**Large ribosomal subunit protein uL10 (P50346) in Glycine max**

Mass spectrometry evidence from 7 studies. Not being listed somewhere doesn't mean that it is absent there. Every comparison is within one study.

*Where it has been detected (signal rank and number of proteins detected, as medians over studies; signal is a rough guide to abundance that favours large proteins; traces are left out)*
alternative protein food; #220 of 4300 (1 study)
miso (microbial community with Glycine max); #130 of 1200 (1 study)
tofu; #230 of 1300 (1 study)
leaf; #370 of 1800 (3 studies, 310 to 3900)
seed; #530 of 3500 (1 study)
tempeh (microbial community with Glycine max); #340 of 1100 (1 study)
leaf (Glycine max with Tetranychus urticae); #360 of 840 (1 study)

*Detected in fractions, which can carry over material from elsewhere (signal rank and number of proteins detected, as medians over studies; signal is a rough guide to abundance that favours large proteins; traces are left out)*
root nodule, mitochondria; #510 of 2600 (1 study)

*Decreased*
first trifoliate leaves of soybean (Williams 82) seedlings grown hydroponically | low phosphate vs high phosphate | 2.1-fold (n=3)